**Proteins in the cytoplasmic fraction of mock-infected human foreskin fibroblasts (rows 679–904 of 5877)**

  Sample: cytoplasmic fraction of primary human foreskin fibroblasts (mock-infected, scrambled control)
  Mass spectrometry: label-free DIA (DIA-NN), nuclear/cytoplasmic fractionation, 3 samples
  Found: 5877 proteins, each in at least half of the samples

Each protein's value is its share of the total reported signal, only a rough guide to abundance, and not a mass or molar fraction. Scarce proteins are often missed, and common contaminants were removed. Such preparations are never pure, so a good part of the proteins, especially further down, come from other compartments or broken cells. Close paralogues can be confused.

679. TPT1 (Translationally-controlled tumor protein)	0.023%, annotated in: cytoplasm
680. AHNAK2 (Protein AHNAK2)	0.023%, annotated in: nucleus
681. OAT (Ornithine aminotransferase, mitochondrial)	0.023%, annotated in: mitochondrion
682. AKR7A2 (Aflatoxin B1 aldehyde reductase member 2)	0.023%, annotated in: mitochondrion and Golgi
683. UGGT1 (UDP-glucose:glycoprotein glucosyltransferase 1)	0.023%, annotated in: endoplasmic reticulum
684. PSMB4 (Proteasome subunit beta type-4)	0.023%, annotated in: cytoplasm and nucleus
685. SNRPE (Small nuclear ribonucleoprotein E)	0.023%, annotated in: cytoplasm and cytosol
686. FTL (Ferritin light chain)	0.023%, annotated in: cytoplasmic vesicle and autophagosome
687. CHMP4B (Charged multivesicular body protein 4b)	0.023%, annotated in: cytoplasm and cytosol
688. QPRT (Nicotinate-nucleotide pyrophosphorylase [carboxylating])	0.023%
689. BASP1 (Brain acid soluble protein 1)	0.023%, annotated in: cell membrane and cell projection
690. EIF3G (Eukaryotic translation initiation factor 3 subunit G)	0.023%, annotated in: cytoplasm and nucleus
691. EIF3F (Eukaryotic translation initiation factor 3 subunit F)	0.023%, annotated in: cytoplasm
692. PGRMC2 (Membrane-associated progesterone receptor component 2)	0.023%, annotated in: membrane and nucleus
693. APEH (Acylamino-acid-releasing enzyme)	0.023%, annotated in: cytoplasm
694. GLS (Glutaminase kidney isoform, mitochondrial)	0.023%, annotated in: mitochondrion and cytoplasm
695. NAP1L4 (Nucleosome assembly protein 1-like 4)	0.023%, annotated in: nucleus and cytoplasm
696. ENAH (Protein enabled homolog)	0.023%, annotated in: cytoplasm and cytoskeleton
697. CFL2 (Cofilin-2)	0.023%, annotated in: nucleus and cytoplasm
698. EIF5 (Eukaryotic translation initiation factor 5)	0.023%, annotated in: cytoplasm
699. GFPT1 (Glutamine--fructose-6-phosphate aminotransferase [isomerizing] 1)	0.022%
700. IPO9 (Importin-9)	0.022%, annotated in: cytoplasm and nucleus
701. PFDN1 (Prefoldin subunit 1)	0.022%
702. PSMC4 (26S proteasome regulatory subunit 6B)	0.022%, annotated in: cytoplasm and nucleus
703. PRAF2 (PRA1 family protein 2)	0.022%, annotated in: endosome membrane
704. TOMM20 (Mitochondrial import receptor subunit TOM20 homolog)	0.022%, annotated in: mitochondrion
705. AKR1C3 (Aldo-keto reductase family 1 member C3)	0.022%, annotated in: cytoplasm
706. SPCS2 (Signal peptidase complex subunit 2)	0.022%, annotated in: endoplasmic reticulum
707. NUDC (Nuclear migration protein nudC)	0.022%, annotated in: cytoplasm and cytoskeleton
708. RTN3 (Reticulon-3)	0.022%, annotated in: endoplasmic reticulum and Golgi
709. ABHD14B (Putative protein-lysine deacylase ABHD14B)	0.022%, annotated in: cytoplasm and nucleus
710. DDX27 (Probable ATP-dependent RNA helicase DDX27)	0.022%, detected in 2 of 3, annotated in: nucleus and nucleolus
711. PPP1R12A (Protein phosphatase 1 regulatory subunit 12A)	0.022%, annotated in: cytoplasm and cytoskeleton
712. MID1 (E3 ubiquitin-protein ligase Midline-1)	0.022%, annotated in: cytoplasm and cytoskeleton
713. HSD17B12 (Very-long-chain 3-oxoacyl-CoA reductase)	0.022%, annotated in: endoplasmic reticulum
714. ITGAV (Integrin alpha-V)	0.022%, annotated in: cell membrane and cell junction
715. FLNB (Filamin-B)	0.022%, annotated in: cytoplasm and cell cortex
716. NAPA (Alpha-soluble NSF attachment protein)	0.022%, annotated in: cell membrane
717. PAICS (Bifunctional phosphoribosylaminoimidazole carboxylase/phosphoribosylaminoimidazole succinocarboxamide synthetase)	0.022%
718. HSPH1 (Heat shock protein 105 kDa)	0.022%, annotated in: cytoplasm
719. SUGT1 (Protein SGT1 homolog)	0.022%, annotated in: cytoplasm and nucleus
720. CTSK (Cathepsin K)	0.022%, annotated in: lysosome and secreted
721. RECQL (ATP-dependent DNA helicase Q1)	0.022%, annotated in: nucleus
722. DPM1 (Dolichol-phosphate mannosyltransferase subunit 1)	0.022%, annotated in: endoplasmic reticulum
723. ARL8A/ARL8B (ADP-ribosylation factor-like protein 8A)	0.022%, annotated in: late endosome membrane and lysosome
724. MAP1A (Microtubule-associated protein 1A)	0.022%, annotated in: cytoplasm and cytoskeleton
725. SCFD1 (Sec1 family domain-containing protein 1)	0.022%, annotated in: cytoplasm and endoplasmic reticulum
726. FAH (Fumarylacetoacetase)	0.022%
727. PDHA1 (Pyruvate dehydrogenase E1 component subunit alpha, somatic form, mitochondrial)	0.022%, annotated in: mitochondrion
728. ZNF207 (BUB3-interacting and GLEBS motif-containing protein ZNF207)	0.022%, annotated in: nucleus and chromosome
729. ACAT2 (Acetyl-CoA acetyltransferase, cytosolic)	0.022%, annotated in: cytoplasm and cytosol
730. LMCD1 (LIM and cysteine-rich domains protein 1)	0.022%, annotated in: cytoplasm and nucleus
731. SAR1A (Small COPII coat GTPase SAR1A)	0.022%, annotated in: endoplasmic reticulum and Golgi
732. ALDH9A1 (4-trimethylaminobutyraldehyde dehydrogenase)	0.022%, annotated in: cytoplasm and cytosol
733. ACADM (Medium-chain specific acyl-CoA dehydrogenase, mitochondrial)	0.022%, annotated in: mitochondrion
734. DYNC1LI1 (Cytoplasmic dynein 1 light intermediate chain 1)	0.022%, annotated in: cytoplasm and chromosome
735. ANXA7 (Annexin A7)	0.022%
736. HMOX1 (Heme oxygenase 1)	0.022%, annotated in: endoplasmic reticulum
737. ANP32B (Acidic leucine-rich nuclear phosphoprotein 32 family member B)	0.022%, annotated in: nucleus and cytoplasm
738. PAPSS2 (Bifunctional 3'-phosphoadenosine 5'-phosphosulfate synthase 2)	0.022%
739. ABCE1 (ATP-binding cassette sub-family E member 1)	0.021%, annotated in: cytoplasm and mitochondrion
740. PSMC2 (26S proteasome regulatory subunit 7)	0.021%, annotated in: cytoplasm
741. COX6C (Cytochrome c oxidase subunit 6C)	0.021%, annotated in: mitochondrion
742. TFG (Protein TFG)	0.021%, annotated in: endoplasmic reticulum
743. RPL39 (Large ribosomal subunit protein eL39)	0.021%, annotated in: cytoplasm
744. HSDL2 (Hydroxysteroid dehydrogenase-like protein 2)	0.021%, annotated in: peroxisome and mitochondrion
745. SLC1A5 (Neutral amino acid transporter B(0))	0.021%, annotated in: cell membrane and melanosome
746. DNAJA1 (DnaJ homolog subfamily A member 1)	0.021%, annotated in: membrane and cytoplasm
747. TRIM28 (Transcription intermediary factor 1-beta)	0.021%, annotated in: nucleus
748. PSMC6 (26S proteasome regulatory subunit 10B)	0.021%, annotated in: cytoplasm and nucleus
749. DLD (Dihydrolipoyl dehydrogenase, mitochondrial)	0.021%, annotated in: mitochondrion and nucleus
750. EIF2S3 (Eukaryotic translation initiation factor 2 subunit 3)	0.021%, annotated in: cytoplasm and cytosol
751. PTGES3 (Prostaglandin E synthase 3)	0.021%, annotated in: cytoplasm
752. TRAP1 (Heat shock protein 75 kDa, mitochondrial)	0.021%, annotated in: mitochondrion
753. EIF3CL/EIF3C (Eukaryotic translation initiation factor 3 subunit C-like protein)	0.021%, annotated in: cytoplasm
754. ACP1 (Low molecular weight phosphotyrosine protein phosphatase)	0.021%, annotated in: cytoplasm
755. MYDGF (Myeloid-derived growth factor)	0.021%, annotated in: secreted and endoplasmic reticulum
756. PSMC3 (26S proteasome regulatory subunit 6A)	0.021%, annotated in: cytoplasm and nucleus
757. DDB1 (DNA damage-binding protein 1)	0.021%, annotated in: cytoplasm and nucleus
758. PSMD3 (26S proteasome non-ATPase regulatory subunit 3)	0.021%
759. SERPINE1 (Plasminogen activator inhibitor 1)	0.021%, annotated in: secreted
760. MRC2 (C-type mannose receptor 2)	0.021%, annotated in: membrane
761. MTAP (S-methyl-5'-thioadenosine phosphorylase)	0.021%, annotated in: cytoplasm and nucleus
762. MYLK (Myosin light chain kinase, smooth muscle)	0.021%, annotated in: cytoplasm and cell projection
763. IARS2 (Isoleucine--tRNA ligase, mitochondrial)	0.021%, annotated in: mitochondrion
764. CHMP2A (Charged multivesicular body protein 2a)	0.021%, annotated in: late endosome membrane and nucleus
765. ALDOC (Fructose-bisphosphate aldolase C)	0.02%
766. PSMD2 (26S proteasome non-ATPase regulatory subunit 2)	0.02%
767. PRKAR2A (cAMP-dependent protein kinase type II-alpha regulatory subunit)	0.02%, annotated in: cytoplasm and cell membrane
768. DYNC1LI2 (Cytoplasmic dynein 1 light intermediate chain 2)	0.02%, annotated in: cytoplasm and cytoskeleton
769. TPM1 (Tropomyosin alpha-1 chain)	0.02%, annotated in: cytoplasm and cytoskeleton
770. CPPED1 (Serine/threonine-protein phosphatase CPPED1)	0.02%, annotated in: cytoplasm
771. NSF (Vesicle-fusing ATPase)	0.02%, annotated in: cytoplasm
772. S100A16 (Protein S100-A16)	0.02%, annotated in: nucleus and nucleolus
773. LARS1 (Leucine--tRNA ligase, cytoplasmic)	0.02%, annotated in: cytoplasm
774. TMEM33 (Transmembrane protein 33)	0.02%, annotated in: endoplasmic reticulum and melanosome
775. PCMT1 (Protein-L-isoaspartate(D-aspartate) O-methyltransferase)	0.02%, annotated in: cytoplasm and cytosol
776. ACOT13 (Acyl-coenzyme A thioesterase 13)	0.02%, annotated in: cytoplasm and cytosol
777. PRMT1 (Protein arginine N-methyltransferase 1)	0.02%, annotated in: nucleus and nucleoplasm
778. SPTBN1 (Spectrin beta chain, non-erythrocytic 1)	0.02%, annotated in: cytoplasm and cytoskeleton
779. OTUB1 (Ubiquitin thioesterase OTUB1)	0.02%, annotated in: cytoplasm
780. PABPC1 (Polyadenylate-binding protein 1)	0.02%, annotated in: cytoplasm and stress granule
781. RPL36A/RPL36AL (Large ribosomal subunit protein eL42)	0.02%, annotated in: cytoplasm
782. MGST3 (Glutathione S-transferase 3, mitochondrial)	0.02%, annotated in: mitochondrion
783. TARDBP (TAR DNA-binding protein 43)	0.02%, annotated in: nucleus and cytoplasm
784. UPF1 (Regulator of nonsense transcripts 1)	0.02%, annotated in: cytoplasm and p-body
785. SURF4 (Surfeit locus protein 4)	0.02%, annotated in: endoplasmic reticulum and Golgi
786. TBCB (Tubulin-folding cofactor B)	0.02%, annotated in: cytoplasm and cytoskeleton
787. SNRPA (U1 small nuclear ribonucleoprotein A)	0.02%, annotated in: nucleus
788. HEBP1 (Heme-binding protein 1)	0.02%, annotated in: cytoplasm
789. CPNE3 (Copine-3)	0.02%, annotated in: nucleus and cytoplasm
790. COPE (Coatomer subunit epsilon)	0.02%, annotated in: cytoplasm and Golgi
791. RTCB (RNA-splicing ligase RtcB homolog)	0.02%, annotated in: nucleus and cytoplasm
792. PSME2 (Proteasome activator complex subunit 2)	0.02%
793. PSMA2 (Proteasome subunit alpha type-2)	0.02%, annotated in: cytoplasm and nucleus
794. MAPRE1 (Microtubule-associated protein RP/EB family member 1)	0.02%, annotated in: cytoplasm and cytoskeleton
795. PDLIM5 (PDZ and LIM domain protein 5)	0.019%, annotated in: postsynaptic density and presynapse
796. LOX (Protein-lysine 6-oxidase)	0.019%, annotated in: secreted and extracellular space
797. MBOAT7 (Membrane-bound acylglycerophosphatidylinositol O-acyltransferase MBOAT7)	0.019%, annotated in: endoplasmic reticulum
798. HIBADH (3-hydroxyisobutyrate dehydrogenase, mitochondrial)	0.019%, annotated in: mitochondrion
799. ARL8B (ADP-ribosylation factor-like protein 8B)	0.019%, annotated in: late endosome membrane and lysosome
800. FUS (RNA-binding protein FUS)	0.019%, annotated in: nucleus
801. VAPA (Vesicle-associated membrane protein-associated protein A)	0.019%, annotated in: endoplasmic reticulum and cell membrane
802. VASP (Vasodilator-stimulated phosphoprotein)	0.019%, annotated in: cytoplasm and cytoskeleton
803. USO1 (General vesicular transport factor p115)	0.019%, annotated in: cytoplasm and cytosol
804. APPL2 (DCC-interacting protein 13-beta)	0.019%, annotated in: early endosome membrane and nucleus
805. RALA/RALB (Ras-related protein Ral-A)	0.019%, annotated in: cell membrane and cleavage furrow
806. SH3GL1 (Endophilin-A2)	0.019%, annotated in: cytoplasm and early endosome membrane
807. BCAP31 (B-cell receptor-associated protein 31)	0.019%, annotated in: endoplasmic reticulum
808. EIF3B (Eukaryotic translation initiation factor 3 subunit B)	0.019%, annotated in: cytoplasm and stress granule
809. ITPA (Inosine triphosphate pyrophosphatase)	0.019%, annotated in: cytoplasm
810. PRKAR1A (cAMP-dependent protein kinase type I-alpha regulatory subunit)	0.019%, annotated in: cell membrane
811. SF1 (Splicing factor 1)	0.019%, annotated in: nucleus
812. PDCD5 (Programmed cell death protein 5)	0.019%
813. GMPS (GMP synthase [glutamine-hydrolyzing])	0.019%, annotated in: cytoplasm and cytosol
814. PSMC1 (26S proteasome regulatory subunit 4)	0.019%, annotated in: cytoplasm and nucleus
815. SNRNP70 (U1 small nuclear ribonucleoprotein 70 kDa)	0.019%, annotated in: nucleus and nucleoplasm
816. BLMH (Bleomycin hydrolase)	0.019%, annotated in: cytoplasm and cytoplasmic granule
817. CCDC33 (Coiled-coil domain-containing protein 33)	0.019%
818. RPL36AL (Ribosomal protein eL42-like)	0.019%, annotated in: cytoplasm
819. PPP1CB (Serine/threonine-protein phosphatase PP1-beta catalytic subunit)	0.019%, annotated in: cytoplasm and nucleus
820. PSMB3 (Proteasome subunit beta type-3)	0.019%, annotated in: cytoplasm and nucleus
821. ILK (Scaffold protein ILK)	0.019%, annotated in: cell junction and focal adhesion
822. GBF1 (Golgi-specific brefeldin A-resistance guanine nucleotide exchange factor 1)	0.019%, annotated in: Golgi and endoplasmic reticulum
823. NUP155 (Nuclear pore complex protein Nup155)	0.019%, annotated in: nucleus and nuclear pore complex
824. ATP5F1E/ATP5F1EP2 (ATP synthase F(1) complex subunit epsilon, mitochondrial)	0.019%, annotated in: mitochondrion
825. MYG1 (MYG1 exonuclease)	0.019%, annotated in: nucleus and nucleoplasm
826. ADGB (Androglobin)	0.019%, annotated in: cell projection and cilium
827. TNC (Tenascin)	0.019%, annotated in: secreted and extracellular space
828. ARL1 (ADP-ribosylation factor-like protein 1)	0.019%, annotated in: Golgi and membrane
829. RBX1 (E3 ubiquitin-protein ligase RBX1)	0.019%, annotated in: cytoplasm and nucleus
830. HNRNPA0 (Heterogeneous nuclear ribonucleoprotein A0)	0.019%, annotated in: nucleus
831. SFXN1 (Sideroflexin-1)	0.019%, annotated in: mitochondrion
832. RANBP1 (Ran-specific GTPase-activating protein)	0.019%
833. TUBB3 (Tubulin beta-3 chain)	0.019%, annotated in: cytoplasm and cytoskeleton
834. AP3B1 (AP-3 complex subunit beta-1)	0.019%, annotated in: cytoplasmic vesicle and clathrin-coated vesicle membrane
835. EMD (Emerin)	0.019%, annotated in: nucleus
836. HSPA2 (Heat shock-related 70 kDa protein 2)	0.019%, annotated in: cytoplasm and cytoskeleton
837. NDUFB9 (NADH dehydrogenase [ubiquinone] 1 beta subcomplex subunit 9)	0.019%, annotated in: mitochondrion
838. PLP2 (Proteolipid protein 2)	0.019%, annotated in: membrane
839. TXNRD1 (Thioredoxin reductase 1, cytoplasmic)	0.018%, annotated in: cytoplasm and nucleus
840. ATP6V1B2 (V-type proton ATPase subunit B, brain isoform)	0.018%, annotated in: apical cell membrane and melanosome
841. SNX12 (Sorting nexin-12)	0.018%, annotated in: membrane
842. RER1 (Protein RER1)	0.018%, annotated in: Golgi
843. PAFAH1B1 (Platelet-activating factor acetylhydrolase IB subunit beta)	0.018%, annotated in: cytoplasm and cytoskeleton
844. HNRNPM (Heterogeneous nuclear ribonucleoprotein M)	0.018%, annotated in: nucleus and nucleolus
845. GART (Trifunctional purine biosynthetic protein adenosine-3)	0.018%
846. SNRPD2 (Small nuclear ribonucleoprotein Sm D2)	0.018%, annotated in: cytoplasm and cytosol
847. DLAT (Dihydrolipoyllysine-residue acetyltransferase component of pyruvate dehydrogenase complex, mitochondrial)	0.018%, annotated in: mitochondrion
848. AKAP12 (A-kinase anchor protein 12)	0.018%, annotated in: cytoplasm and cell cortex
849. CUTA (Protein CutA)	0.018%
850. USP36 (Ubiquitin carboxyl-terminal hydrolase 36)	0.018%, detected in 2 of 3, annotated in: nucleus and nucleolus
851. SRPRB (Signal recognition particle receptor subunit beta)	0.018%, annotated in: endoplasmic reticulum
852. ACADVL (Very long-chain specific acyl-CoA dehydrogenase, mitochondrial)	0.018%, annotated in: mitochondrion
853. ENO3 (Beta-enolase)	0.018%, annotated in: cytoplasm
854. TAX1BP3 (Tax1-binding protein 3)	0.018%, annotated in: cytoplasm and nucleus
855. GOT1 (Aspartate aminotransferase, cytoplasmic)	0.018%, annotated in: cytoplasm
856. HDGF (Hepatoma-derived growth factor)	0.018%, annotated in: nucleus and cytoplasm
857. UROD (Uroporphyrinogen decarboxylase)	0.018%, annotated in: cytoplasm and cytosol
858. PSMB5 (Proteasome subunit beta type-5)	0.018%, annotated in: cytoplasm and nucleus
859. USP14 (Ubiquitin carboxyl-terminal hydrolase 14)	0.018%, annotated in: cytoplasm and cell membrane
860. RPS27/RPS27L (Small ribosomal subunit protein eS27)	0.018%, annotated in: cytoplasm and nucleus
861. SSB (Lupus La protein)	0.018%, annotated in: nucleus
862. HMGA2 (High mobility group protein HMGI-C)	0.018%, annotated in: nucleus
863. AKR1E2 (1,5-anhydro-D-fructose reductase)	0.018%, annotated in: cytoplasm
864. RHOA (Transforming protein RhoA)	0.018%, annotated in: cell membrane and cytoplasm
865. UBE2M (NEDD8-conjugating enzyme Ubc12)	0.018%
866. PARVA (Alpha-parvin)	0.018%, annotated in: cell junction and focal adhesion
867. SH3BGRL (Adapter SH3BGRL)	0.018%, annotated in: cytoplasm and cytosol
868. GMPPB (Mannose-1-phosphate guanylyltransferase catalytic subunit beta)	0.018%, annotated in: cytoplasm
869. REXO2 (Oligoribonuclease, mitochondrial)	0.018%, annotated in: mitochondrion and cytoplasm
870. SRSF2 (Serine/arginine-rich splicing factor 2)	0.018%, annotated in: nucleus and nucleoplasm
871. TWF1 (Twinfilin-1)	0.018%, annotated in: cytoplasm and cytoskeleton
872. RBM39 (RNA-binding protein 39)	0.018%, annotated in: nucleus
873. COLGALT1 (Procollagen galactosyltransferase 1)	0.018%, annotated in: endoplasmic reticulum
874. UBL5 (Ubiquitin-like protein 5)	0.018%, annotated in: cytoplasm and nucleus
875. ALDH7A1 (Alpha-aminoadipic semialdehyde dehydrogenase)	0.018%, annotated in: cytoplasm and cytosol
876. AP3M1 (AP-3 complex subunit mu-1)	0.017%, annotated in: Golgi and cytoplasmic vesicle membrane
877. NDUFS3 (NADH dehydrogenase [ubiquinone] iron-sulfur protein 3, mitochondrial)	0.017%, annotated in: mitochondrion
878. CRYZ (Quinone oxidoreductase)	0.017%, annotated in: cytoplasm
879. TBCA (Tubulin-specific chaperone A)	0.017%, annotated in: cytoplasm and cytoskeleton
880. KPNA2 (Importin subunit alpha-1)	0.017%, annotated in: cytoplasm and nucleus
881. CTSA (Lysosomal protective protein)	0.017%, annotated in: lysosome
882. SDHA (Succinate dehydrogenase [ubiquinone] flavoprotein subunit, mitochondrial)	0.017%, annotated in: mitochondrion
883. OR2T1 (Olfactory receptor 2T1)	0.017%, annotated in: cell membrane
884. SPCS3 (Signal peptidase complex subunit 3)	0.017%, annotated in: endoplasmic reticulum
885. GPX1 (Glutathione peroxidase 1)	0.017%, annotated in: cytoplasm and mitochondrion
886. FARSB (Phenylalanine--tRNA ligase beta subunit)	0.017%, annotated in: cytoplasm
887. AIDA (Axin interactor, dorsalization-associated protein)	0.017%
888. NANS (N-acetylneuraminate-9-phosphate synthase)	0.017%
889. ATL3 (Atlastin-3)	0.017%, annotated in: endoplasmic reticulum
890. SPARC (SPARC)	0.017%, annotated in: secreted and extracellular space
891. AIFM1 (Apoptosis-inducing factor 1, mitochondrial)	0.017%, annotated in: mitochondrion and cytoplasm
892. CCDC71L (Coiled-coil domain-containing protein 71L)	0.017%
893. TNPO1 (Transportin-1)	0.017%, annotated in: cytoplasm and nucleus
894. POR (NADPH--cytochrome P450 reductase)	0.017%, annotated in: endoplasmic reticulum
895. TXNDC12 (Thioredoxin domain-containing protein 12)	0.017%, annotated in: endoplasmic reticulum
896. NCSTN (Nicastrin)	0.017%, annotated in: membrane and cytoplasmic vesicle membrane
897. GRHPR (Glyoxylate reductase/hydroxypyruvate reductase)	0.017%
898. IGF2BP2 (Insulin-like growth factor 2 mRNA-binding protein 2)	0.017%, annotated in: nucleus and cytoplasm
899. SYPL1 (Synaptophysin-like protein 1)	0.017%, annotated in: cytoplasmic vesicle membrane and melanosome
900. RRS1 (Ribosome biogenesis regulatory protein homolog)	0.017%, detected in 2 of 3, annotated in: nucleus and nucleolus
901. MPDU1 (Mannose-P-dolichol utilization defect 1 protein)	0.017%, annotated in: membrane
902. UBR4 (E3 ubiquitin-protein ligase UBR4)	0.017%, annotated in: cytoplasm and cytoskeleton
903. PDGFRB (Platelet-derived growth factor receptor beta)	0.017%, annotated in: cell membrane and cytoplasmic vesicle
904. KIF5B (Kinesin-1 heavy chain)	0.017%, annotated in: cytoplasm and cytoskeleton